**H671_4g12093 (Large ribosomal subunit protein eL29), Cricetulus griseus**

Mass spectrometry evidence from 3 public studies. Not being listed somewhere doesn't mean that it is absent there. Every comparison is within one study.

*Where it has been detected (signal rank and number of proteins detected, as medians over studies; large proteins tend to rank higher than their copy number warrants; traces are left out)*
CHO-K1 cells — #50 of 700 (2 studies, 5 to 94)
CHO cells — #82 of 1100 (1 study)

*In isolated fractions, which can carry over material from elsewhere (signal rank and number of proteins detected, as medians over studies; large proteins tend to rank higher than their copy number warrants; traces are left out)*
CHO-K1 cells, microvesicles — #20 of 300 (1 study)

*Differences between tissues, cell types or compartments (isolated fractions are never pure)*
Cricetulus griseus CHO-K1 cells | small extracellular vesicles vs microvesicles, logarithmic phase | 9.7× lower (n=2)
Cricetulus griseus CHO-K1 cells | small extracellular vesicles vs microvesicles, late death phase | 4.5× lower (n=2)
Cricetulus griseus CHO-K1 cells | small extracellular vesicles vs soluble host cell protein, late death phase | 5.1× lower (n=2)